# mdtK, Multidrug resistance protein MdtK, Escherichia coli

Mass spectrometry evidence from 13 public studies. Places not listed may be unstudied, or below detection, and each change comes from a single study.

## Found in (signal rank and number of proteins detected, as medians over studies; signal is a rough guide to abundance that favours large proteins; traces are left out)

  biofilm — rank 1100 of 2400 (1 study)
  cultured cells — rank 1300 of 2300 (9 studies, middle half 1200 to 1400)

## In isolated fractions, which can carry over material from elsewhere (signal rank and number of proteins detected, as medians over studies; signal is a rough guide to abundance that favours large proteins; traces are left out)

  cultured cells, membrane vesicles, gradient fraction 4 — rank 420 of 2000 (1 study)
  cultured cells, membrane vesicles, gradient fraction 3 — rank 410 of 1600 (1 study)
  cultured cells, membrane vesicles, gradient fraction 5 — rank 480 of 2000 (1 study)
  cultured cells, membrane vesicles, gradient fraction 6 — rank 570 of 2000 (1 study)

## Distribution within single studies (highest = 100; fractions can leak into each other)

  fractions of cultured cells: membrane vesicles, gradient fraction 4 100, membrane vesicles, gradient fraction 3 84, membrane vesicles, gradient fraction 5 78, membrane vesicles, gradient fraction 2 67, down to membrane vesicles 37

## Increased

  editing-deficient IleRS vs wild-type IleRS, both with clpB deletion and norvaline added [Escherichia coli K-12 cells]: 2.8× (n=4)
  miaA deletion vs wild type [extraintestinal pathogenic Escherichia coli strain UTI89 grown in LB to mid-log phase]: 3.1× (n=3)
  hfq deletion vs wild type [Escherichia coli K-12 MG1655 cells grown in Gutnick minimal medium and nitrogen-starved for 24 h]: 4.7× (n=3)

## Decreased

  lon E240K suppressor vs rnpA49 parent, both at 30 C [Escherichia coli K-12 MG1655 cultures]: 2.2× (n=2)
  lon E240K suppressor vs rnpA49 parent, both at 40 C [Escherichia coli K-12 MG1655 cultures]: 1.8× (n=2)
  5x rnpA49 amplification vs rnpA49 parent, both at 30 C [Escherichia coli K-12 MG1655 cultures]: 2.4× (n=2)
  5x rnpA49 amplification vs rnpA49 parent, both at 40 C [Escherichia coli K-12 MG1655 cultures]: 2.7× (n=2)